**Mus musculus Sodium/potassium/calcium exchanger 3 (Slc24a3) [Q99PD7]**

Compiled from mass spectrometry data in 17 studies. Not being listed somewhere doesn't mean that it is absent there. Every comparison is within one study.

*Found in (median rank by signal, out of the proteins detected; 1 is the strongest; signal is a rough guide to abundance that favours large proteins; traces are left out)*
- dentate gyrus [#2000 of 4700 (1 study)]
- retina [#3100 of 7300 (3 studies, 3100 to 4900)]
- hippocampus [#3400 of 6700 (2 studies, 3000 to 3800)]
- cultured hippocampal neurons [#2900 of 4400 (1 study)]
- cortical neurons [#4300 of 8600 (1 study)]
- thalamus [#4400 of 8800 (1 study)]
- cortex [#4000 of 6700 (1 study)]
- brain [#5400 of 8300 (3 studies, 4600 to 5500)]
- primary neurons [#5900 of 9200 (1 study)]

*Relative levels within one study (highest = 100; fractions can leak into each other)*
- brain 100, kidney 36, liver 36

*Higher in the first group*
- 7-nitroindazole vs untreated, in Cntnap2 knockout — cerebral cortex of 6-week-old male mice — 2× (n=4)
- 32 °C vs 37 °C, both in 350 mOsm/l medium — quiescent primary lung fibroblasts from mice, grown to confluence in culture — 2.8× (n=2)

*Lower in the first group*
- DSS colitis day 10 vs healthy — decellularized extracellular matrix of colon from mice — 3.5× (n=5)
- DSS colitis day 38 vs healthy — decellularized extracellular matrix of colon from mice — 8.6× (n=5)
- cyclopiazonic acid (36 h) vs untreated — cranial motor neurons induced from mouse embryonic stem cells — 1.4× (n=2)

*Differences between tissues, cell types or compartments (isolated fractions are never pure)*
- kidney vs brain — Mus musculus — 2.8× lower (n=2)
- liver vs brain — Mus musculus — 2.8× lower (n=2)